**Human iPSC-derived neurons infected with influenza A virus H1N1 at high dose, compared with mock infection after 5 days**

Human KOLF2.1J induced pluripotent stem cells carrying a doxycycline-inducible NGN2 transgene were converted into neurons over 21 days. The neurons were then exposed for two hours to influenza A virus strain A/PR/8/34 (H1N1) at a multiplicity of infection of 5, or to virus-free diluent, and harvested five days later. The virus stock was grown in canine MDCK kidney cells, and trypsin was added after infection because influenza haemagglutinin must be cleaved before the virus can spread.

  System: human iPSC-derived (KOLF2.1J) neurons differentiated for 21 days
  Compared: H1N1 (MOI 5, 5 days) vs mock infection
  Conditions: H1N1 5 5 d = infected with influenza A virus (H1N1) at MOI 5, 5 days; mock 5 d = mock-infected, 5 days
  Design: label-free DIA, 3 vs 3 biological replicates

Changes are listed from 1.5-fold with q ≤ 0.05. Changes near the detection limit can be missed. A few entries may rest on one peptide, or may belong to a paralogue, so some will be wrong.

Of 7449 proteins compared, 45 were higher and 197 lower in “H1N1 5 5 d” than in “mock 5 d”.

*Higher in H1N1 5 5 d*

| gene | accession | name | matched species | fold | same direction in | q |
| --- | --- | --- | --- | --- | --- | --- |
| NP | P03466 | Nucleoprotein | Influenza A virus | 1300× | 3/3 | 4e-06 |
| NS | P03496 | Non-structural protein 1 | Influenza A virus | 1000× | 3/3 | 4e-06 |
| HA | P03452 | Hemagglutinin | Influenza A virus | 690× | 3/3 | 0.0003 |
| M | P03485 | Matrix protein 1 | Influenza A virus | 32× | 3/3 | 2e-05 |
| HSPB1 | P04792 | Heat shock protein beta-1 | Homo sapiens | 3× | 3/3 | 0.01 |
| GPCPD1 | Q9NPB8 | Glycerophosphocholine phosphodiesterase GPCPD1 | Homo sapiens | 2× | 3/3 | 0.007 |
| PRKAR1A | P10644 | cAMP-dependent protein kinase type I-alpha regulatory subunit | Homo sapiens | 2× | 3/3 | 0.007 |
| DHFR | P00374 | Dihydrofolate reductase | Homo sapiens | 2× | 2/2 | 0.02 |
| DOHH | Q9BU89 | Deoxyhypusine hydroxylase | Homo sapiens | 1.9× | 3/3 | 0.02 |
| CSDC2 | Q9Y534 | Cold shock domain-containing protein C2 | Homo sapiens | 1.9× | 2/2 | 0.03 |
| SLC16A2 | P36021 | Monocarboxylate transporter 8 | Homo sapiens | 1.9× | 3/3 | 0.03 |
| PIP5K1A | Q99755 | Phosphatidylinositol 4-phosphate 5-kinase type-1 alpha | Homo sapiens | 1.9× | 3/3 | 0.02 |
| H2AJ/H2AX/H2AC12/… | Q9BTM1 | Histone H2A.J | Homo sapiens | 1.9× | 3/3 | 0.008 |
| PPAN | Q9NQ55 | Suppressor of SWI4 1 homolog | Homo sapiens | 1.9× | 2/2 | 0.04 |
| JAM2 | P57087 | Junctional adhesion molecule B | Homo sapiens | 1.8× | 3/3 | 0.02 |
| BNIP1 | Q12981 | Vesicle transport protein SEC20 | Homo sapiens | 1.8× | 3/3 | 0.05 |
| H1-5 | P16401 | Histone H1.5 | Homo sapiens | 1.8× | 3/3 | 0.01 |
| SRSF9 | Q13242 | Serine/arginine-rich splicing factor 9 | Homo sapiens | 1.8× | 3/3 | 0.009 |
| STS | P08842 | Steryl-sulfatase | Homo sapiens | 1.8× | 3/3 | 0.03 |
| THBS1 | P07996 | Thrombospondin-1 | Homo sapiens | 1.8× | 3/3 | 0.03 |
| TMEM109 | Q9BVC6 | Voltage-gated monoatomic cation channel TMEM109 | Homo sapiens | 1.7× | 2/2 | 0.04 |
| SLC4A2 | P04920 | Anion exchange protein 2 | Homo sapiens | 1.7× | 3/3 | 0.04 |
| ABCD1 | P33897 | ATP-binding cassette sub-family D member 1 | Homo sapiens | 1.7× | 3/3 | 0.01 |
| ROCK1 | Q13464 | Rho-associated protein kinase 1 | Homo sapiens | 1.6× | 3/3 | 0.03 |
| FUNDC2 | Q9BWH2 | FUN14 domain-containing protein 2 | Homo sapiens | 1.6× | 3/3 | 0.04 |
| H2BC5/H2BC17/H2BC11/… | P58876 | Histone H2B type 1-D | Homo sapiens | 1.6× | 3/3 | 0.01 |
| MAP2K3 | P46734 | Dual specificity mitogen-activated protein kinase kinase 3 | Homo sapiens | 1.6× | 3/3 | 0.03 |
| LAPTM4B | Q86VI4 | Lysosomal-associated transmembrane protein 4B | Homo sapiens | 1.6× | 3/3 | 0.03 |
| PLS3 | P13797 | Plastin-3 | Homo sapiens | 1.6× | 3/3 | 0.04 |
| PRPF39 | Q86UA1 | Pre-mRNA-processing factor 39 | Homo sapiens | 1.6× | 3/3 | 0.02 |
| KIAA2013 | Q8IYS2 | Uncharacterized protein KIAA2013 | Homo sapiens | 1.6× | 3/3 | 0.05 |
| MTRF1L | Q9UGC7 | Peptide chain release factor 1-like, mitochondrial | Homo sapiens | 1.6× | 3/3 | 0.03 |
| PBK | Q96KB5 | Lymphokine-activated killer T-cell-originated protein kinase | Homo sapiens | 1.6× | 3/3 | 0.04 |
| UBL7 | Q96S82 | Ubiquitin-like protein 7 | Homo sapiens | 1.6× | 3/3 | 0.04 |
| NR2F6 | P10588 | Nuclear receptor subfamily 2 group F member 6 | Homo sapiens | 1.5× | 3/3 | 0.02 |
| SLC16A1 | P53985 | Monocarboxylate transporter 1 | Homo sapiens | 1.5× | 3/3 | 0.04 |
| NCAN | O14594 | Neurocan core protein | Homo sapiens | 1.5× | 3/3 | 0.03 |
| PLEKHD1 | A6NEE1 | Pleckstrin homology domain-containing family D member 1 | Homo sapiens | 1.5× | 3/3 | 0.01 |
| GRM2 | Q14416 | Metabotropic glutamate receptor 2 | Homo sapiens | 1.5× | 3/3 | 0.01 |
| FLNB | O75369 | Filamin-B | Homo sapiens | 1.5× | 3/3 | 0.01 |
| SUSD2 | Q9UGT4 | Sushi domain-containing protein 2 | Homo sapiens | 1.5× | 3/3 | 0.02 |
| H3-3A/H3-4/H3C15/… | P84243 | Histone H3.3 | Homo sapiens | 1.5× | 3/3 | 0.04 |
| TFRC | P02786 | Transferrin receptor protein 1 | Homo sapiens | 1.5× | 3/3 | 0.02 |
| SERPINH1 | P50454 | Serpin H1 | Homo sapiens | 1.5× | 3/3 | 0.01 |
| SRRT | Q9BXP5 | Serrate RNA effector molecule homolog | Homo sapiens | 1.5× | 3/3 | 0.01 |

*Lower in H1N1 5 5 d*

| gene name | accession | name | fold | same direction in | q |
| --- | --- | --- | --- | --- | --- |
| CDK5R2 | Q13319 | Cyclin-dependent kinase 5 activator 2 | 3.6× | 2/2 | 0.03 |
| MYT1L | Q9UL68 | Myelin transcription factor 1-like protein | 3.3× | 2/2 | 0.04 |
| CHCHD2P9/CHCHD2 | Q5T1J5 | Putative coiled-coil-helix-coiled-coil-helix domain-containing protein CHCHD2P9, mitochondrial | 3.3× | 2/2 | 0.02 |
| ESS2 | Q96DF8 | Splicing factor ESS-2 homolog | 3.2× | 2/2 | 0.04 |
| PJA1 | Q8NG27 | E3 ubiquitin-protein ligase Praja-1 | 3.2× | 3/3 | 0.02 |
| CHL1 | O00533 | Neural cell adhesion molecule L1-like protein | 3.1× | 3/3 | 0.02 |
| ATF7/ATF2 | P17544 | Cyclic AMP-dependent transcription factor ATF-7 | 2.9× | 2/2 | 0.03 |
| YBX2 | Q9Y2T7 | Y-box-binding protein 2 | 2.9× | 2/2 | 0.02 |
| GPRIN2 | O60269 | G protein-regulated inducer of neurite outgrowth 2 | 2.9× | 2/2 | 0.03 |
| COA5 | Q86WW8 | Cytochrome c oxidase assembly factor 5 | 2.7× | 3/3 | 0.02 |
| SOD1 | P00441 | Superoxide dismutase [Cu-Zn] | 2.7× | 3/3 | 0.02 |
| MAP7D2 | Q96T17 | MAP7 domain-containing protein 2 | 2.6× | 3/3 | 0.01 |
| SORCS1 | Q8WY21 | VPS10 domain-containing receptor SorCS1 | 2.6× | 2/2 | 0.01 |
| PNMA8B | Q9ULN7 | Paraneoplastic antigen-like protein 8B | 2.5× | 3/3 | 0.02 |
| YBX1/YBX3/YBX2 | P67809 | Y-box-binding protein 1 | 2.5× | 3/3 | 0.004 |
| SOX11 | P35716 | Transcription factor SOX-11 | 2.5× | 3/3 | 0.01 |
| MAPK8IP2 | Q13387 | C-Jun-amino-terminal kinase-interacting protein 2 | 2.5× | 3/3 | 0.02 |
| CALCOCO1 | Q9P1Z2 | Calcium-binding and coiled-coil domain-containing protein 1 | 2.5× | 3/3 | 0.02 |
| CHTOP | Q9Y3Y2 | Chromatin target of PRMT1 protein | 2.4× | 3/3 | 0.01 |
| FYTTD1 | Q96QD9 | UAP56-interacting factor | 2.4× | 3/3 | 0.007 |
| MFAP1 | P55081 | Microfibrillar-associated protein 1 | 2.3× | 3/3 | 0.01 |
| AHDC1 | Q5TGY3 | Transcription factor Gibbin | 2.3× | 3/3 | 0.04 |
| CELF4 | Q9BZC1 | CUGBP Elav-like family member 4 | 2.3× | 3/3 | 0.01 |
| KDM4B | O94953 | Lysine-specific demethylase 4B | 2.3× | 3/3 | 0.01 |
| LCOR | Q96JN0 | Ligand-dependent corepressor | 2.3× | 3/3 | 0.008 |
| PRRC2B | Q5JSZ5 | Protein PRRC2B | 2.3× | 3/3 | 0.009 |
| ZRANB2 | O95218 | Zinc finger Ran-binding domain-containing protein 2 | 2.3× | 3/3 | 0.007 |
| ATXN7L3B | Q96GX2 | Ataxin-7-like protein 3B | 2.2× | 2/2 | 0.04 |
| FADS1 | O60427 | Acyl-CoA (8-3)-desaturase | 2.2× | 3/3 | 0.03 |
| SEMA4D | Q92854 | Semaphorin-4D | 2.2× | 3/3 | 0.01 |
| PJA2 | O43164 | E3 ubiquitin-protein ligase Praja-2 | 2.2× | 3/3 | 0.03 |
| GAP43 | P17677 | Neuromodulin | 2.2× | 3/3 | 0.03 |
| PRICKLE2 | Q7Z3G6 | Prickle-like protein 2 | 2.1× | 3/3 | 0.03 |
| CPEB4 | Q17RY0 | Cytoplasmic polyadenylation element-binding protein 4 | 2.1× | 3/3 | 0.01 |
| DACT3 | Q96B18 | Dapper homolog 3 | 2.1× | 3/3 | 0.007 |
| RTN1 | Q16799 | Reticulon-1 | 2.1× | 3/3 | 0.002 |
| CRIM1 | Q9NZV1 | Cysteine-rich motor neuron 1 protein | 2.1× | 3/3 | 0.02 |
| FAM241B | Q96D05 | Protein FAM241B | 2.1× | 3/3 | 0.03 |
| GRPEL2 | Q8TAA5 | GrpE protein homolog 2, mitochondrial | 2.1× | 3/3 | 0.02 |
| MTHFD2 | P13995 | Bifunctional methylenetetrahydrofolate dehydrogenase/cyclohydrolase, mitochondrial | 2.1× | 3/3 | 0.009 |
| POLDIP3 | Q9BY77 | Polymerase delta-interacting protein 3 | 2.1× | 3/3 | 0.03 |
| RTKN | Q9BST9 | Rhotekin | 2.1× | 3/3 | 0.03 |
| PTPRT | O14522 | Receptor-type tyrosine-protein phosphatase T | 2.1× | 3/3 | 0.02 |
| MCRIP1 | C9JLW8 | Mapk-regulated corepressor-interacting protein 1 | 2.1× | 2/2 | 0.03 |
| TAX1BP1 | Q86VP1 | Tax1-binding protein 1 | 2.1× | 3/3 | 0.02 |
| ANGPTL1/ANGPTL2 | O95841 | Angiopoietin-related protein 1 | 2.1× | 3/3 | 0.02 |
| SNW1 | Q13573 | SNW domain-containing protein 1 | 2.1× | 3/3 | 0.01 |
| LGMN | Q99538 | Legumain | 2.1× | 3/3 | 0.03 |
| LONRF2 | Q1L5Z9 | LON peptidase N-terminal domain and RING finger protein 2 | 2.1× | 3/3 | 0.007 |
| UBQLN1 | Q9UMX0 | Ubiquilin-1 | 2.1× | 3/3 | 0.02 |
| CHD6 | Q8TD26 | Chromodomain-helicase-DNA-binding protein 6 | 2× | 2/2 | 0.04 |
| DACH1 | Q9UI36 | Dachshund homolog 1 | 2× | 3/3 | 0.01 |
| JPT1 | Q9UK76 | Jupiter microtubule associated homolog 1 | 2× | 3/3 | 0.007 |
| GPT2 | Q8TD30 | Alanine aminotransferase 2 | 2× | 3/3 | 0.04 |
| CRACD | Q6ZU35 | Capping protein-inhibiting regulator of actin dynamics | 2× | 3/3 | 0.008 |
| ASNS | P08243 | Asparagine synthetase [glutamine-hydrolyzing] | 2× | 3/3 | 0.01 |
| AK5 | Q9Y6K8 | Adenylate kinase isoenzyme 5 | 2× | 3/3 | 0.007 |
| SVBP | Q8N300 | Small vasohibin-binding protein | 2× | 3/3 | 0.01 |
| PRR3 | P79522 | Proline-rich protein 3 | 2× | 3/3 | 0.02 |
| ARG2 | P78540 | Arginase-2, mitochondrial | 2× | 3/3 | 0.007 |
| CCNT2 | O60583 | Cyclin-T2 | 2× | 2/2 | 0.04 |
| APC2 | O95996 | Adenomatous polyposis coli protein 2 | 2× | 3/3 | 0.01 |
| SNRNP27 | Q8WVK2 | U4/U6.U5 small nuclear ribonucleoprotein 27 kDa protein | 2× | 3/3 | 0.008 |
| SARNP | P82979 | SAP domain-containing ribonucleoprotein | 2× | 3/3 | 0.008 |
| KIF1B | O60333 | Kinesin-like protein KIF1B | 2× | 3/3 | 0.007 |
| FBXO4 | Q9UKT5 | F-box only protein 4 | 1.9× | 2/2 | 0.04 |
| CTIF | O43310 | CBP80/20-dependent translation initiation factor | 1.9× | 3/3 | 0.01 |
| BRD3 | Q15059 | Bromodomain-containing protein 3 | 1.9× | 3/3 | 0.009 |
| TMEM132E | Q6IEE7 | Transmembrane protein 132E | 1.9× | 3/3 | 0.007 |
| UTP14A | Q9BVJ6 | U3 small nucleolar RNA-associated protein 14 homolog A | 1.9× | 3/3 | 0.03 |
| VAPA | Q9P0L0 | Vesicle-associated membrane protein-associated protein A | 1.9× | 3/3 | 0.05 |
| CEP170B | Q9Y4F5 | Centrosomal protein of 170 kDa protein B | 1.9× | 3/3 | 0.008 |
| CDH11 | P55287 | Cadherin-11 | 1.9× | 3/3 | 0.01 |
| DMTN | Q08495 | Dematin | 1.9× | 3/3 | 0.009 |
| YTHDF2 | Q9Y5A9 | YTH domain-containing family protein 2 | 1.8× | 3/3 | 0.01 |
| MAGED4 | Q96JG8 | Melanoma-associated antigen D4 | 1.8× | 3/3 | 0.01 |
| TSPYL1 | Q9H0U9 | Testis-specific Y-encoded-like protein 1 | 1.8× | 3/3 | 0.02 |
| AMFR | Q9UKV5 | E3 ubiquitin-protein ligase AMFR | 1.8× | 3/3 | 0.009 |
| NSD3 | Q9BZ95 | Histone-lysine N-methyltransferase NSD3 | 1.8× | 3/3 | 0.02 |
| POLR2I | P36954 | DNA-directed RNA polymerase II subunit RPB9 | 1.8× | 3/3 | 0.05 |
| LSM14A | Q8ND56 | Protein LSM14 homolog A | 1.8× | 3/3 | 0.02 |
| TNRC6B | Q9UPQ9 | Trinucleotide repeat-containing gene 6B protein | 1.8× | 3/3 | 0.05 |
| CNTNAP5 | Q8WYK1 | Contactin-associated protein-like 5 | 1.8× | 3/3 | 0.01 |
| FEM1B | Q9UK73 | Protein fem-1 homolog B | 1.8× | 2/2 | 0.04 |
| DCC | P43146 | Netrin receptor DCC | 1.8× | 3/3 | 0.009 |
| EDF1 | O60869 | Endothelial differentiation-related factor 1 | 1.8× | 3/3 | 0.01 |
| FAM117B | Q6P1L5 | Protein FAM117B | 1.8× | 3/3 | 0.008 |
| KIAA1191 | Q96A73 | Putative monooxygenase p33MONOX | 1.8× | 2/2 | 0.04 |
| PRKRIP1 | Q9H875 | PRKR-interacting protein 1 | 1.8× | 3/3 | 0.04 |
| NUDCD3 | Q8IVD9 | NudC domain-containing protein 3 | 1.8× | 3/3 | 0.01 |
| CCP110 | O43303 | Centriolar coiled-coil protein of 110 kDa | 1.8× | 3/3 | 0.03 |
| ZC3H18 | Q86VM9 | Zinc finger CCCH domain-containing protein 18 | 1.8× | 3/3 | 0.01 |
| NOVA1 | P51513 | RNA-binding protein Nova-1 | 1.8× | 3/3 | 0.007 |
| ZYX | Q15942 | Zyxin | 1.8× | 3/3 | 0.02 |
| FAU | P62861 | Ubiquitin-like FUBI-ribosomal protein eS30 fusion protein | 1.8× | 3/3 | 0.03 |
| SAMD14 | Q8IZD0 | Sterile alpha motif domain-containing protein 14 | 1.8× | 3/3 | 0.007 |
| BCAR1 | P56945 | Breast cancer anti-estrogen resistance protein 1 | 1.8× | 3/3 | 0.007 |
| PPT1 | P50897 | Palmitoyl-protein thioesterase 1 | 1.8× | 3/3 | 0.02 |
| SH3BP2 | P78314 | SH3 domain-binding protein 2 | 1.7× | 3/3 | 0.04 |
| CALM3/CALM1/CALM2 | P0DP25 | Calmodulin-3 | 1.7× | 3/3 | 0.05 |
| LCORL | Q8N3X6 | Ligand-dependent nuclear receptor corepressor-like protein | 1.7× | 3/3 | 0.04 |
| RPL39P5/RPL39 | Q59GN2 | Putative ribosomal protein eL39-like 5 | 1.7× | 3/3 | 0.03 |
| TMCC2 | O75069 | Transmembrane and coiled-coil domains protein 2 | 1.7× | 3/3 | 0.03 |
| LSM14B | Q9BX40 | Protein LSM14 homolog B | 1.7× | 3/3 | 0.01 |
| STRBP | Q96SI9 | Spermatid perinuclear RNA-binding protein | 1.7× | 3/3 | 0.01 |
| HABP4 | Q5JVS0 | Intracellular hyaluronan-binding protein 4 | 1.7× | 3/3 | 0.01 |
| PHF3 | Q92576 | PHD finger protein 3 | 1.7× | 3/3 | 0.05 |
| ANKRD34A | Q69YU3 | Ankyrin repeat domain-containing protein 34A | 1.7× | 3/3 | 0.04 |
| SNCA | P37840 | Alpha-synuclein | 1.7× | 3/3 | 0.01 |
| KIF5A | Q12840 | Kinesin heavy chain isoform 5A | 1.7× | 3/3 | 0.01 |
| SYT4 | Q9H2B2 | Synaptotagmin-4 | 1.7× | 3/3 | 0.04 |
| TRIOBP | Q9H2D6 | TRIO and F-actin-binding protein | 1.7× | 3/3 | 0.03 |
| PCSK2 | P16519 | Neuroendocrine convertase 2 | 1.7× | 3/3 | 0.02 |
| KDM5B | Q9UGL1 | Lysine-specific demethylase 5B | 1.7× | 3/3 | 0.02 |
| ARHGAP23 | Q9P227 | Rho GTPase-activating protein 23 | 1.7× | 3/3 | 0.03 |
| PPP1R9A | Q9ULJ8 | Neurabin-1 | 1.7× | 3/3 | 0.04 |
| NRXN1 | Q9ULB1 | Neurexin-1 | 1.7× | 3/3 | 0.01 |
| CDKN1B | P46527 | Cyclin-dependent kinase inhibitor 1B | 1.7× | 3/3 | 0.03 |
| ADAM11 | O75078 | Disintegrin and metalloproteinase domain-containing protein 11 | 1.7× | 3/3 | 0.03 |
| ELAVL2 | Q12926 | ELAV-like protein 2 | 1.7× | 3/3 | 0.02 |
| FADS2 | O95864 | Acyl-CoA 6-desaturase | 1.7× | 3/3 | 0.01 |
| MAP1A | P78559 | Microtubule-associated protein 1A | 1.7× | 3/3 | 0.009 |
| PYM1 | Q9BRP8 | Partner of Y14 and mago | 1.7× | 3/3 | 0.04 |
| ZER1 | Q7Z7L7 | Protein zer-1 homolog | 1.7× | 3/3 | 0.02 |
| NDUFB5 | O43674 | NADH dehydrogenase [ubiquinone] 1 beta subcomplex subunit 5, mitochondrial | 1.7× | 3/3 | 0.02 |
| RAB3B | P20337 | Ras-related protein Rab-3B | 1.7× | 3/3 | 0.05 |
| MMTAG2 | Q9BU76 | Multiple myeloma tumor-associated protein 2 | 1.7× | 2/2 | 0.04 |
| PLPP6 | Q8IY26 | Polyisoprenoid diphosphate/phosphate phosphohydrolase PLPP6 | 1.7× | 3/3 | 0.03 |
| PDZRN3 | Q9UPQ7 | E3 ubiquitin-protein ligase PDZRN3 | 1.7× | 3/3 | 0.01 |
| SUGP1 | Q8IWZ8 | SURP and G-patch domain-containing protein 1 | 1.7× | 3/3 | 0.03 |
| LMTK3 | Q96Q04 | Serine/threonine-protein kinase LMTK3 | 1.7× | 3/3 | 0.01 |
| WIPF2 | Q8TF74 | WAS/WASL-interacting protein family member 2 | 1.6× | 3/3 | 0.04 |
| DYNLT3 | P51808 | Dynein light chain Tctex-type 3 | 1.6× | 3/3 | 0.04 |
| ASTN1 | O14525 | Astrotactin-1 | 1.6× | 3/3 | 0.02 |
| BTBD8 | Q5XKL5 | BTB/POZ domain-containing protein 8 | 1.6× | 3/3 | 0.01 |
| ZNF318 | Q5VUA4 | Zinc finger protein 318 | 1.6× | 3/3 | 0.02 |
| LRRC4B | Q9NT99 | Leucine-rich repeat-containing protein 4B | 1.6× | 3/3 | 0.01 |
| PAM | P19021 | Peptidyl-glycine alpha-amidating monooxygenase | 1.6× | 3/3 | 0.03 |
| BIN1 | O00499 | Myc box-dependent-interacting protein 1 | 1.6× | 3/3 | 0.02 |
| SMNDC1 | O75940 | Survival of motor neuron-related-splicing factor 30 | 1.6× | 3/3 | 0.02 |
| CAAP1 | Q9H8G2 | Caspase activity and apoptosis inhibitor 1 | 1.6× | 3/3 | 0.04 |
| PPP1R1C | Q8WVI7 | Protein phosphatase 1 regulatory subunit 1C | 1.6× | 3/3 | 0.04 |
| NKX6-1 | P78426 | Homeobox protein Nkx-6.1 | 1.6× | 3/3 | 0.03 |
| SART1 | O43290 | U4/U6.U5 tri-snRNP-associated protein 1 | 1.6× | 3/3 | 0.01 |
| TRIM67/TRIM9 | Q6ZTA4 | Tripartite motif-containing protein 67 | 1.6× | 3/3 | 0.02 |
| NRCAM | Q92823 | Neuronal cell adhesion molecule | 1.6× | 3/3 | 0.01 |
| LYSMD1/LYSMD2 | Q96S90 | LysM and putative peptidoglycan-binding domain-containing protein 1 | 1.6× | 3/3 | 0.03 |
| VLDLR | P98155 | Very low-density lipoprotein receptor | 1.6× | 3/3 | 0.05 |
| PPP1R12C | Q9BZL4 | Protein phosphatase 1 regulatory subunit 12C | 1.6× | 3/3 | 0.03 |
| MPPED2 | Q15777 | Metallophosphoesterase MPPED2 | 1.6× | 3/3 | 0.009 |
| HAX1 | O00165 | HCLS1-associated protein X-1 | 1.6× | 3/3 | 0.01 |
| NSFL1C | Q9UNZ2 | NSFL1 cofactor p47 | 1.6× | 3/3 | 0.009 |
| TMSB10 | P63313 | Thymosin beta-10 | 1.6× | 3/3 | 0.01 |
| LRRC4 | Q9HBW1 | Leucine-rich repeat-containing protein 4 | 1.6× | 3/3 | 0.02 |
| CNN3 | Q15417 | Calponin-3 | 1.6× | 3/3 | 0.03 |
| PRR36 | Q9H6K5 | Proline-rich protein 36 | 1.6× | 3/3 | 0.01 |
| VAPB | O95292 | Vesicle-associated membrane protein-associated protein B/C | 1.6× | 3/3 | 0.02 |
| CCDC50 | Q8IVM0 | Coiled-coil domain-containing protein 50 | 1.6× | 3/3 | 0.01 |
| MRTFA | Q969V6 | Myocardin-related transcription factor A | 1.6× | 3/3 | 0.03 |
| NACAD | O15069 | NAC-alpha domain-containing protein 1 | 1.6× | 3/3 | 0.02 |
| DDRGK1 | Q96HY6 | DDRGK domain-containing protein 1 | 1.6× | 3/3 | 0.02 |
| GATAD2B | Q8WXI9 | Transcriptional repressor p66-beta | 1.6× | 3/3 | 0.02 |
| TMSB15B/TMSB15A | P0CG35 | Thymosin beta-15B | 1.6× | 3/3 | 0.02 |
| ZFYVE9 | O95405 | Zinc finger FYVE domain-containing protein 9 | 1.6× | 3/3 | 0.04 |
| RBFOX2 | O43251 | RNA binding protein fox-1 homolog 2 | 1.6× | 3/3 | 0.009 |
| WASHC2A/WASHC2C | Q641Q2 | WASH complex subunit 2A | 1.6× | 3/3 | 0.01 |
| LIMD2 | Q9BT23 | LIM domain-containing protein 2 | 1.6× | 3/3 | 0.03 |
| TACC2 | O95359 | Transforming acidic coiled-coil-containing protein 2 | 1.6× | 3/3 | 0.01 |
| ROBO1 | Q9Y6N7 | Roundabout homolog 1 | 1.6× | 3/3 | 0.009 |
| PCLO | Q9Y6V0 | Protein piccolo | 1.6× | 3/3 | 0.03 |
| SIAE | Q9HAT2 | Sialate O-acetylesterase | 1.6× | 3/3 | 0.03 |
| CELF3/CELF4 | Q5SZQ8 | CUGBP Elav-like family member 3 | 1.6× | 3/3 | 0.01 |
| RBM3 | P98179 | RNA-binding protein 3 | 1.6× | 3/3 | 0.03 |
| ELP3 | Q9H9T3 | Elongator complex protein 3 | 1.6× | 3/3 | 0.03 |
| BSN | Q9UPA5 | Protein bassoon | 1.6× | 3/3 | 0.02 |
| SNPH | O15079 | Syntaphilin | 1.6× | 3/3 | 0.01 |
| UBAP2L | Q14157 | Ubiquitin-associated protein 2-like | 1.6× | 3/3 | 0.03 |
| KHDRBS3 | O75525 | KH domain-containing, RNA-binding, signal transduction-associated protein 3 | 1.6× | 3/3 | 0.03 |
| FLYWCH1/FLYWCH2 | Q4VC44 | FLYWCH-type zinc finger-containing protein 1 | 1.5× | 3/3 | 0.02 |
| DR1 | Q01658 | Protein Dr1 | 1.5× | 3/3 | 0.02 |
| ZC3H14 | Q6PJT7 | Zinc finger CCCH domain-containing protein 14 | 1.5× | 3/3 | 0.02 |
| CNTNAP2 | Q9UHC6 | Contactin-associated protein-like 2 | 1.5× | 3/3 | 0.03 |
| C8orf33 | Q9H7E9 | UPF0488 protein C8orf33 | 1.5× | 3/3 | 0.04 |
| WARS1 | P23381 | Tryptophan--tRNA ligase, cytoplasmic | 1.5× | 3/3 | 0.03 |
| MAP1B | P46821 | Microtubule-associated protein 1B | 1.5× | 3/3 | 0.01 |
| CUTA | O60888 | Protein CutA | 1.5× | 3/3 | 0.01 |
| DKK3 | Q9UBP4 | Dickkopf-related protein 3 | 1.5× | 3/3 | 0.04 |
| SCAMP1 | O15126 | Secretory carrier-associated membrane protein 1 | 1.5× | 3/3 | 0.03 |
| NOVA2 | Q9UNW9 | RNA-binding protein Nova-2 | 1.5× | 3/3 | 0.02 |
| CDC42EP4 | Q9H3Q1 | Cdc42 effector protein 4 | 1.5× | 3/3 | 0.02 |
| CLIP2 | Q9UDT6 | CAP-Gly domain-containing linker protein 2 | 1.5× | 3/3 | 0.01 |
| ALYREF | Q86V81 | THO complex subunit 4 | 1.5× | 3/3 | 0.009 |
| CRTAC1 | Q9NQ79 | Cartilage acidic protein 1 | 1.5× | 3/3 | 0.02 |
| MAP6 | Q96JE9 | Microtubule-associated protein 6 | 1.5× | 3/3 | 0.01 |
| DDX25 | Q9UHL0 | ATP-dependent RNA helicase DDX25 | 1.5× | 3/3 | 0.03 |
| SYNGAP1 | Q96PV0 | Ras/Rap GTPase-activating protein SynGAP | 1.5× | 3/3 | 0.03 |
| TTBK1 | Q5TCY1 | Tau-tubulin kinase 1 | 1.5× | 3/3 | 0.01 |

The influenza nucleoprotein, non-structural protein 1, haemagglutinin and matrix protein 1 lead the increases, which confirms that viral proteins accumulated in the cultures. The decreases include neuronal proteins such as the transcription factors MYT1L and SOX11, the CDK5 activator CDK5R2, and the adhesion and synaptic proteins CHL1 and NRXN1. Because the virus stock came from a serum-grown kidney cell line, a few proteins may be carried over from the inoculum rather than made by the neurons.